Pbx3 (Pre-B-cell leukemia transcription factor 3), Mus musculus [O35317]

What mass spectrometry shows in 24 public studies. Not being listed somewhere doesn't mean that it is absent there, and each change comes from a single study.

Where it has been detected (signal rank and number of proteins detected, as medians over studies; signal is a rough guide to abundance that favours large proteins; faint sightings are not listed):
- neural progenitor cells; #2600 of 6300 (1 study)
- embryonic cerebral cortex; #2400 of 5300 (1 study)
- ovary; #3400 of 7900 (1 study)
- cardiac outflow tract; #3100 of 6200 (1 study)
- retina; #3600 of 6900 (2 studies, 3500 to 3800)
- Hepa 1-6 cells; #4200 of 7800 (1 study)
- kidney; #4300 of 6800 (1 study)
- embryo head; #4800 of 7400 (1 study)
- neuroblastoma tumor; #5100 of 8200 (2 studies, 4300 to 5800)
- hepatoma cells; #5200 of 8600 (1 study)
- MIN6 cells; #5300 of 8300 (1 study)
- embryonic fibroblasts; #4800 of 6900 (1 study)

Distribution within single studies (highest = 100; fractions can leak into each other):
- olfactory bulb 100, striatum 38, tectum 34, cerebellum 32

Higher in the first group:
- 120 h vs 0 h [mouse embryonic stem cell-derived gastruloids]: quantified only in 120 h (n=3)
- zygotene vs leptotene spermatocytes [sorted male germ cells from mouse testis]: 3× (n=3)

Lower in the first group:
- GATA-2 -77 enhancer mutant vs wild type [FACS-sorted blood progenitor cells from mice]: 2.3× (n=3)
- Compound 27 Elovl1 inhibitor (7 days) vs vehicle [membrane fraction of bone marrow cells from INR leukemic mice co-cultured with bone marrow endothelial cells]: quantified only in 7 d vehicle (n=3)
- Elp3 knockout vs control, both with 50 nM rapamycin [mouse EPP2 pancreatic cancer cells with doxycycline-induced Cas9]: 1.6× (n=5)
- 50 nM rapamycin (40 h) vs DMSO in Ctu1 knockout cells [mouse EPP2 pancreatic cancer cells with doxycycline-induced Cas9]: 1.9× (n=5)
- 50 nM rapamycin (40 h) vs DMSO in Elp3 knockout cells [mouse EPP2 pancreatic cancer cells with doxycycline-induced Cas9]: 1.5× (n=5)
- Slc6a6 (TauT) knockout vs wild type [Lin-negative leukemia stem cells sorted from spleens of leukemic mice]: 1.7× (n=5)
- IL-4 and IL-33 vs untreated [cultured primary mouse mast cells]: 1.7× (n=4)
- IgE, IL-4 and IL-33 vs untreated [cultured primary mouse mast cells]: 1.7× (n=4)
- early pachytene vs zygotene spermatocytes [sorted male germ cells from mouse testis]: 2.2× (n=3)

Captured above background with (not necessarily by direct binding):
- double-stranded ISD vs single-stranded ISD DNA [nucleic acid affinity pull-downs from lysates of mouse RAW 264.7 macrophages]: quantified only in dsISD DNA (n=4)

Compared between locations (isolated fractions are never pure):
- nucleus vs whole cell input [mouse neural stem cells]: 2.5× higher (n=4)